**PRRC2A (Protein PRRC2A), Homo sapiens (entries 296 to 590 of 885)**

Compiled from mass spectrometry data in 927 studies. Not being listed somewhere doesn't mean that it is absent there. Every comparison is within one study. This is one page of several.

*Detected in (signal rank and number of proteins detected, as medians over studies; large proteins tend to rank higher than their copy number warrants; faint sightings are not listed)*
* SIG-M5 cells [no. 2000 of 5800 (1 study)]
* glioblastoma cells [no. 2100 of 6400 (5 studies, 1600 to 4200)]
* Kasumi-1 cells [no. 1800 of 4500 (3 studies, 1300 to 3100)]
* NCI-H1975 cells [no. 2400 of 7900 (1 study)]
* EGI-1 cells [no. 2000 of 5800 (1 study)]
* retinal pigment epithelium [no. 2200 of 7100 (1 study)]
* HepG2 cells [no. 2100 of 6400 (18 studies, middle half 1900 to 2600)]
* P12-ICHIKAWA cells [no. 1500 of 3300 (1 study)]
* SUP-T1 cells [no. 1500 of 3100 (1 study)]
* OMM2.5 cells [no. 1500 of 3400 (1 study)]
* H1299 cells [no. 2300 of 7300 (3 studies, 2200 to 2700)]
* bone marrow mesenchymal stromal cells [no. 2100 of 5800 (1 study)]
* MOLT-16 cells [no. 1600 of 3400 (1 study)]
* HaCaT cells [no. 2000 of 5800 (5 studies, 1700 to 2500)]
* osteoblasts [no. 2300 of 7100 (1 study)]
* LP-1 cells [no. 2400 of 8100 (1 study)]
* low-grade serous ovarian carcinoma cell lines [no. 2000 of 5500 (1 study)]
* peripheral blood mononuclear cells [no. 2100 of 5900 (3 studies, 1900 to 2100)]
* HFF-1 cells [no. 2000 of 5400 (3 studies, 1400 to 2300)]
* prostate tumor orthograft (Homo sapiens with Mus musculus) [no. 1500 of 3000 (1 study)]
* MEG-01 cells [no. 2300 of 7300 (2 studies, 2100 to 2600)]
* metastatic tumor [no. 1200 of 2100 (1 study)]
* SW480 cells [no. 2200 of 6700 (8 studies, middle half 1200 to 2600)]
* skin fibroblasts [no. 1800 of 4300 (6 studies, 890 to 2800)]
* hepatic progenitor cells [no. 1600 of 3400 (1 study)]
* KARPAS-45 cells [no. 1600 of 3400 (1 study)]
* MOLM-13 cells [no. 1900 of 4800 (4 studies, 750 to 2400)]
* BLM cells [no. 2400 of 7700 (1 study)]
* Jurkat cells [no. 2200 of 6500 (14 studies, middle half 1900 to 2800)]
* diffuse intrinsic pontine glioma cells [no. 1400 of 2600 (1 study)]
* PEER cells [no. 1600 of 3400 (1 study)]
* Burkitt lymphoma tumor [no. 1900 of 4900 (1 study)]
* BT40 cells [no. 1900 of 4600 (1 study)]
* PC-3 cells [no. 2100 of 5800 (10 studies, middle half 1700 to 2800)]
* dental pulp stem cells [no. 1800 of 4400 (1 study)]
* T47D cells [no. 2000 of 5200 (6 studies, 1400 to 2600)]
* HBEC3-KT cells [no. 1900 of 4600 (1 study)]
* bone marrow plasma cells [no. 1900 of 4400 (2 studies, 1800 to 1900)]
* neural progenitor cells [no. 2400 of 7300 (3 studies, 1800 to 3400)]
* RCC4 cells [no. 2200 of 6300 (1 study)]
* HK-2 cells (Homo sapiens with Severe acute respiratory syndrome coronavirus 2) [no. 1900 of 4300 (1 study)]
* HK-2 cells [no. 1900 of 4600 (2 studies, 940 to 2900)]
* iPSC-derived myoblasts [no. 2200 of 5700 (1 study)]
* HT-1080 cells [no. 2000 of 5000 (5 studies, 1300 to 3400)]
* BE(2)-C cells [no. 2100 of 5400 (2 studies, 1600 to 2600)]
* ALL-SIL cells [no. 1600 of 3300 (1 study)]
* MNT-1 cells [no. 2200 of 5800 (2 studies, 1600 to 2700)]
* H1944 cells [no. 1500 of 2700 (1 study)]
* JeKo-1 cells [no. 2100 of 5500 (1 study)]
* LM3 cells [no. 2100 of 5300 (1 study)]
* breast tumor [no. 2000 of 4900 (3 studies, 1600 to 2900)]
* C3A cells [no. 1700 of 3400 (1 study)]
* AsPC-1 cells [no. 2100 of 5300 (2 studies, 2000 to 2200)]
* colon organoids [no. 2100 of 5400 (2 studies, 1700 to 2500)]
* platelets [no. 1700 of 3500 (3 studies, 1700 to 2300)]
* U251 cells [no. 2100 of 5400 (3 studies, 1600 to 2200)]
* midbrain organoids [no. 2300 of 6300 (1 study)]
* CCRF-CEM cells [no. 1800 of 3600 (1 study)]
* iPSC-derived neurons [no. 2400 of 6800 (6 studies, 1200 to 3500)]
* HPB-ALL cells [no. 1700 of 3200 (1 study)]
* pancreatic islets [no. 2100 of 5200 (2 studies, 1300 to 3000)]
* metastatic pancreatic ductal adenocarcinoma tumor [no. 2400 of 7000 (1 study)]
* H1688 cells [no. 1400 of 2200 (1 study)]
* JHOC-5 cells [no. 2400 of 6900 (2 studies, 2100 to 2800)]
* MKL-1 cells (Homo sapiens with Merkel cell polyomavirus) [no. 1800 of 3900 (1 study)]
* T cells [no. 2000 of 4400 (3 studies, 1300 to 2700)]
* neural stem cell spheroids [no. 1500 of 2600 (1 study)]
* ES-2 cells [no. 2100 of 4800 (1 study)]
* hippocampus [no. 2100 of 4700 (2 studies, 500 to 3600)]
* HUVEC [no. 2400 of 6500 (5 studies, 1500 to 4100)]
* AC16 cells [no. 2400 of 6500 (2 studies, 2200 to 2600)]
* SUIT-2 cells [no. 1500 of 2500 (1 study)]
* monocytes [no. 1900 of 3900 (1 study)]
* myoblasts [no. 1700 of 3400 (1 study)]
* HAP1 cells [no. 2500 of 7100 (11 studies, middle half 1500 to 3000)]
* LOUCY cells [no. 1800 of 3600 (1 study)]
* RMG-1 cells [no. 1500 of 2500 (1 study)]
* hepatocyte-like cells [no. 1700 of 3300 (1 study)]
* kidney cortex [no. 1800 of 3600 (2 studies, 480 to 3200)]
* RD cells [no. 2700 of 7700 (2 studies, 2300 to 3100)]
* LPS141 cells [no. 2500 of 6600 (1 study)]
* breast cell lines [no. 1500 of 2300 (1 study)]
* A375R cells [no. 2300 of 5600 (1 study)]
* A673 cells [no. 2400 of 5900 (2 studies, 1500 to 3200)]
* trophectoderm-like cells [no. 2800 of 8600 (1 study)]
* myoblasts (Homo sapiens with Zika virus) [no. 1800 of 3300 (1 study)]
* umbilical vein endothelial cells [no. 2400 of 5900 (3 studies, 2300 to 2900)]
* melanoma tumor [no. 1600 of 2700 (1 study)]
* PSN1 cells [no. 2900 of 8900 (1 study)]
* CaOV3 cells [no. 2200 of 5000 (1 study)]
* hepatic stellate cells [no. 2500 of 6400 (1 study)]
* HaCaT cells (Homo sapiens with Human alphaherpesvirus 1) [no. 2400 of 5800 (1 study)]
* SW48 cells [no. 1800 of 3400 (1 study)]
* A549 cells (Homo sapiens with Influenza A virus) [no. 2900 of 8600 (3 studies, 1700 to 3200)]
* imBMEP-A cells [no. 1900 of 3500 (1 study)]
* iPSC-derived cardiac cells [no. 2600 of 6800 (1 study)]
* right atrium [no. 2300 of 5300 (1 study)]
* OVSAHO cells [no. 2200 of 5000 (1 study)]
* cerebral organoids [no. 2500 of 6100 (7 studies, 1200 to 3100)]
* cancer-associated fibroblasts [no. 2600 of 6700 (2 studies, 1700 to 3500)]
* skin [no. 2400 of 5300 (2 studies, 1100 to 3600)]
* OMM2.3 cells [no. 1900 of 3300 (1 study)]
* ChiPS4 cells [no. 2000 of 3900 (1 study)]
* HFFF-TERT fibroblasts (Homo sapiens with human cytomegalovirus) [no. 2500 of 5800 (1 study)]
* pluripotent stem cells [no. 2400 of 5600 (1 study)]
* kidney tubulointerstitium [no. 2700 of 6800 (1 study)]
* HL-60 cells [no. 2400 of 5400 (5 studies, 850 to 3000)]
* SCaBER cells [no. 2400 of 5400 (1 study)]
* iPSC-derived cardiomyocyte differentiation culture [no. 2200 of 4400 (1 study)]
* iPSC-derived cardiomyocytes [no. 2600 of 6400 (4 studies, 1800 to 3600)]
* NLF cells [no. 2000 of 3600 (1 study)]
* HPDE cells [no. 1700 of 2500 (1 study)]
* HMy2.C1R cells [no. 2900 of 7700 (1 study)]
* HEK293T cells (Homo sapiens with Severe acute respiratory syndrome coronavirus 2) [no. 2400 of 5200 (1 study)]
* endothelial colony forming cells [no. 3000 of 8300 (1 study)]
* IGROV1 cells [no. 2400 of 5200 (1 study)]
* H226 cells [no. 1900 of 3100 (1 study)]
* skin tumor [no. 2700 of 6500 (1 study)]
* SK-MEL-239 cells [no. 2300 of 4700 (1 study)]
* patient-derived glioblastoma cells [no. 2100 of 4100 (1 study)]
* MelJuSo cells [no. 2400 of 5000 (2 studies, 1400 to 3300)]
* A549 cells [no. 2700 of 6500 (24 studies, middle half 2100 to 3800)]
* prefrontal cortex [no. 3100 of 8500 (1 study)]
* HPNE cells [no. 2400 of 4900 (1 study)]
* OCI-AML3 cells [no. 2200 of 4300 (3 studies, 1600 to 2400)]
* PEO1 cells [no. 2700 of 6300 (1 study)]
* melanoma [no. 3000 of 7400 (2 studies, 2300 to 3600)]
* MUTZ-3 cells [no. 2200 of 4200 (1 study)]
* articular chondrocytes [no. 2900 of 7200 (1 study)]
* NCI-H660 cells [no. 3300 of 9500 (1 study)]
* LUHMES cells [no. 2400 of 4700 (2 studies, 2100 to 2600)]
* kidney tubules [no. 2400 of 5000 (1 study)]
* pancreatic duct-like organoids [no. 2500 of 5200 (2 studies, 2100 to 2900)]
* 2102Ep cells [no. 2000 of 3200 (1 study)]
* WPMY-1 cells [no. 1900 of 3100 (1 study)]
* RD cells (Homo sapiens with Enterovirus A71) [no. 1800 of 2600 (1 study)]
* AC16 cells (Homo sapiens with Severe acute respiratory syndrome coronavirus 2) [no. 2300 of 4400 (1 study)]
* A549 cells (Homo sapiens with Influenza B virus) [no. 2500 of 5300 (1 study)]
* H4 neuroglioma cells [no. 2000 of 3500 (1 study)]
* ovarian tumor [no. 3000 of 7300 (3 studies, 2200 to 4000)]
* RPE1 cells [no. 1900 of 3000 (3 studies, 1900 to 2000)]
* skeletal muscle [no. 2500 of 5100 (1 study)]
* lung tumor [no. 2700 of 5700 (4 studies, 2400 to 3100)]
* KURAMOCHI cells [no. 2500 of 5100 (1 study)]
* CD8+ T cells [no. 1800 of 2600 (1 study)]
* HFF-1 cells (Homo sapiens with Monkeypox virus) [no. 2000 of 3000 (1 study)]
* NIH:OVCAR-3 cells [no. 2500 of 4900 (1 study)]
* A549-hACE2 cells (Homo sapiens with Severe acute respiratory syndrome coronavirus 2) [no. 2900 of 6700 (1 study)]
* germinal vesicle oocytes [no. 2800 of 6000 (1 study)]
* coronary artery endothelial cells [no. 2500 of 4800 (2 studies, 2300 to 2600)]
* endometrium [no. 2200 of 4000 (1 study)]
* HPAF-II cells [no. 2500 of 4900 (1 study)]
* glioblastoma tumor [no. 2000 of 3100 (1 study)]
* naive pluripotent stem cells [no. 2400 of 4300 (1 study)]
* brain microvascular endothelial cells [no. 2500 of 4900 (5 studies, 1900 to 2900)]
* hematopoietic stem cells [no. 2100 of 3500 (1 study)]
* iPSC-derived endothelial cells [no. 3000 of 6700 (1 study)]
* left atrium [no. 2600 of 5300 (1 study)]
* A549-hACE2 cells [no. 3000 of 6700 (1 study)]
* colorectal adenoma [no. 2600 of 5200 (2 studies, 2500 to 2800)]
* SK-N-SH cells (Homo sapiens with Japanese encephalitis virus) [no. 2100 of 3200 (1 study)]
* cultured adipocytes [no. 2800 of 6000 (1 study)]
* cortical organoids [no. 2600 of 4900 (3 studies, 1400 to 2800)]
* DU145 cells [no. 2900 of 6200 (2 studies, 2800 to 2900)]
* iPSC-derived macrophages [no. 3100 of 7200 (2 studies, 3100 to 3200)]
* iPSC-derived astrocytes (Homo sapiens with JC polyomavirus) [no. 3200 of 7600 (1 study)]
* colon [no. 2600 of 4800 (3 studies, 1400 to 3700)]
* iPSC-derived podocytes [no. 2200 of 3400 (1 study)]
* pancreatic tumor [no. 3400 of 8200 (2 studies, 2800 to 3900)]
* granulosa cells [no. 2800 of 5700 (1 study)]
* SK-N-SH cells (Homo sapiens with West Nile virus) [no. 2100 of 3200 (1 study)]
* brain organoids (Homo sapiens with Oropouche virus) [no. 2700 of 5200 (1 study)]
* synovial membrane [no. 3100 of 7000 (1 study)]
* ECRF24 cells [no. 2200 of 3300 (1 study)]
* enteroids [no. 3000 of 6300 (1 study)]
* acute myeloid leukemia cells [no. 2500 of 4300 (1 study)]
* SeAx cells [no. 2200 of 3500 (1 study)]
* CD3+ T cells [no. 2100 of 3100 (1 study)]
* dermal lymphatic endothelial cells [no. 2600 of 4600 (1 study)]
* proximal tubular epithelial cells [no. 3000 of 6400 (1 study)]
* PeTa cells [no. 2300 of 3700 (1 study)]
* SK-N-BE(2)-C cells [no. 2600 of 4700 (1 study)]
* pluripotent stem cell-derived neurons [no. 2400 of 4100 (1 study)]
* SNU-387 cells [no. 3000 of 6300 (2 studies, 2700 to 3400)]
* HSB-2 cells [no. 2200 of 3300 (1 study)]
* organotypic epidermis [no. 3100 of 6700 (1 study)]
* regulatory T cells [no. 2100 of 3100 (1 study)]
* C-28/I2 cells [no. 2400 of 3800 (1 study)]
* MO3.13 cells [no. 2200 of 3100 (1 study)]
* iPSC-derived astrocytes [no. 3200 of 6900 (3 studies, 1300 to 3200)]
* rectal cancer [no. 2500 of 4000 (1 study)]
* pheochromocytoma cells [no. 2300 of 3600 (1 study)]
* hippocampal graft (Homo sapiens with Mus musculus) [no. 3400 of 7600 (1 study)]
* KM12SM cells [no. 3200 of 6700 (1 study)]
* SK-N-SH cells [no. 2300 of 3300 (1 study)]
* tonsil [no. 2800 of 5000 (1 study)]
* exocrine pancreas [no. 3200 of 6700 (1 study)]
* DAOY cells [no. 3000 of 5900 (2 studies, 2900 to 3100)]
* prostate cancer organoids [no. 3300 of 7100 (1 study)]
* 2-cell embryo [no. 3100 of 6100 (1 study)]
* naive T cells [no. 2900 of 5400 (1 study)]
* glioblastoma stem cells [no. 2300 of 3400 (1 study)]
* 143B cells [no. 2700 of 4500 (1 study)]
* lung adenocarcinoma cells [no. 3400 of 7100 (2 studies, 3300 to 3500)]
* dermal fibroblasts [no. 3100 of 5800 (6 studies, 1300 to 3700)]
* LS174T cells [no. 2800 of 4700 (2 studies, 2000 to 3600)]
* cervical squamous cell carcinoma cells [no. 3300 of 6300 (1 study)]
* cholangiocytes [no. 3500 of 7500 (1 study)]
* left ventricle [no. 2900 of 5000 (1 study)]
* liver [no. 3200 of 6200 (4 studies, 1400 to 4600)]
* cardiac organoids [no. 2900 of 5000 (2 studies, 1500 to 4400)]
* A549-ACE2 cells (Homo sapiens with Severe acute respiratory syndrome-related coronavirus) [no. 3100 of 5700 (1 study)]
* NCI-H292 cells [no. 3200 of 6000 (1 study)]
* blood outgrowth endothelial cells [no. 3800 of 8300 (1 study)]
* oral squamous cell carcinoma [no. 2800 of 4600 (1 study)]
* colon goblet cells [no. 3400 of 6800 (1 study)]
* SW1463 cells [no. 3900 of 8600 (1 study)]
* HSMM-C3 cells [no. 2700 of 4100 (1 study)]
* WaGa cells (Homo sapiens with Merkel cell polyomavirus) [no. 2700 of 4200 (1 study)]
* Capan-2 cells [no. 3000 of 4900 (1 study)]
* cardiac fibroblasts [no. 2700 of 3900 (1 study)]
* SiHa cells (Homo sapiens with Human papillomavirus type 16) [no. 2700 of 3900 (1 study)]
* kidney endothelial cells [no. 3900 of 8500 (1 study)]
* colorectal tumor [no. 3800 of 8000 (2 studies, 3200 to 4500)]
* RH36 cells [no. 2800 of 4300 (1 study)]
* memory T cells [no. 3200 of 5500 (1 study)]
* blood neutrophils [no. 3100 of 5000 (1 study)]
* brain endothelial cells [no. 4000 of 8500 (1 study)]
* nasal epithelium ALI culture (Homo sapiens with Severe acute respiratory syndrome coronavirus 2) [no. 2900 of 4300 (1 study)]
* astrocytes (Homo sapiens with Severe acute respiratory syndrome coronavirus 2) [no. 3300 of 5600 (1 study)]
* KM12C cells [no. 3600 of 6800 (1 study)]
* AGS cells [no. 3200 of 5300 (3 studies, 2700 to 3400)]
* cerebral cortex [no. 3400 of 6200 (2 studies, 3000 to 3900)]
* white matter [no. 3600 of 6900 (1 study)]
* neurons [no. 3300 of 5800 (1 study)]
* nasal epithelium ALI culture [no. 2900 of 4300 (1 study)]
* CD8+ CAR-T cells [no. 3600 of 6400 (1 study)]
* double-positive cells [no. 3400 of 5800 (1 study)]
* lung endothelial cells [no. 4100 of 8500 (1 study)]
* astrocytes [no. 3400 of 5600 (1 study)]
* iPSC-derived cortical neurons [no. 3300 of 5500 (2 studies, 3200 to 3500)]
* intestinal organoid monolayers (Homo sapiens with microbial community) [no. 3600 of 6300 (1 study)]
* hepatocytes [no. 3200 of 5100 (3 studies, 1400 to 3300)]
* LS1034 cells [no. 4000 of 7900 (1 study)]
* brain [no. 3400 of 5700 (2 studies, 3300 to 3600)]
* astrocytes (Homo sapiens with Human immunodeficiency virus 1 with Severe acute respiratory syndrome coronavirus 2) [no. 3400 of 5600 (1 study)]
* mobilized peripheral blood CD34+ cells [no. 4200 of 8300 (1 study)]
* aortic endothelial cells [no. 4200 of 8600 (1 study)]
* ovarian carcinoma [no. 3100 of 4400 (1 study)]
* pancreas [no. 3700 of 6300 (2 studies, 3400 to 4000)]
* patient-derived tumoroids [no. 3800 of 6600 (1 study)]
* monocyte-derived macrophages [no. 3700 of 6200 (2 studies, 3300 to 4100)]
* liver endothelial cells [no. 4300 of 8400 (1 study)]
* head and neck squamous cell carcinoma tumor [no. 4500 of 9200 (1 study)]
* liver spheroids [no. 3600 of 5900 (1 study)]
* CD4+CCR6+ T cells [no. 3400 of 5000 (1 study)]
* adrenal gland [no. 4000 of 6900 (2 studies, 3700 to 4300)]
* cardiac endothelial cells [no. 4400 of 8400 (1 study)]
* transplanted colon organoids [no. 4000 of 6700 (1 study)]
* leukemic stem/progenitor cells [no. 4300 of 7800 (1 study)]
* A549 cells (Homo sapiens with Human adenovirus C serotype 5) [no. 3800 of 5600 (1 study)]
* pleura [no. 3800 of 5500 (1 study)]
* telencephalic organoids [no. 4000 of 5900 (1 study)]
* kidney [no. 4300 of 6400 (1 study)]
* liver metastasis [no. 4600 of 7000 (1 study)]
* choroid plexus organoids [no. 4400 of 6300 (1 study)]
* microglia [no. 4800 of 7200 (1 study)]
* skin organoid epidermis [no. 4900 of 7100 (1 study)]
* placenta barrier model [no. 4900 of 7000 (1 study)]
* iPSC-derived dopaminergic neurons [no. 5800 of 8800 (1 study)]

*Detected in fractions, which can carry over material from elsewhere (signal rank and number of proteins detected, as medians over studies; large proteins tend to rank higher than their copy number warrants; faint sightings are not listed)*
* Huh7 cells, cytoplasm [no. 360 of 5700 (1 study)]
* KU812 cells, RNA-binding proteome [no. 210 of 1400 (1 study)]
* fibroblasts, organelles (Homo sapiens with Murine respirovirus) [no. 480 of 6700 (1 study)]
* fibroblasts, organelles [no. 520 of 6700 (1 study)]
* K562 cells, NP-40-soluble fraction [no. 610 of 5400 (1 study)]
* HEK293 cells, exported nanoparticle-condensate complexes [no. 470 of 2500 (1 study)]
* Jurkat cells, nucleus [no. 420 of 1900 (1 study)]
* pancreatic ductal adenocarcinoma cells, secretome [no. 560 of 3100 (1 study)]
* HEK293 cells, nucleoplasm [no. 690 of 4000 (1 study)]
* fibroblasts, nucleus (Homo sapiens with Murine respirovirus) [no. 900 of 6600 (1 study)]
* fibroblasts, nucleus [no. 950 of 6600 (1 study)]
* HEK293 cells, culture medium [no. 590 of 2500 (1 study)]
* pancreatic cancer cell lines, cell surface [no. 720 of 3600 (1 study)]
* HEK293F cells, sucrose cushion pellet [no. 580 of 2000 (1 study)]
* HEK293 cells, chromatin [no. 940 of 4500 (1 study)]
* fibroblasts, cytosol [no. 1200 of 6100 (1 study)]
* fibroblasts, cytosol (Homo sapiens with Murine respirovirus) [no. 1300 of 5900 (1 study)]
* colorectal cancer cell lines, culture medium [no. 1100 of 4100 (1 study)]
* HEK293 cells, Sarkosyl-soluble fraction [no. 970 of 3300 (1 study)]
* lung cancer cell lines, culture medium [no. 1100 of 4100 (1 study)]
* HEK293 cells, soluble fraction [no. 1100 of 4300 (1 study)]
* cancer-associated fibroblasts, culture medium [no. 1100 of 4100 (1 study)]
* pancreatic cancer cell lines, culture medium [no. 1100 of 4100 (1 study)]
* Huh7 cells, nucleus [no. 1200 of 4200 (1 study)]
* PC-3 cells, membranes [no. 1300 of 4600 (1 study)]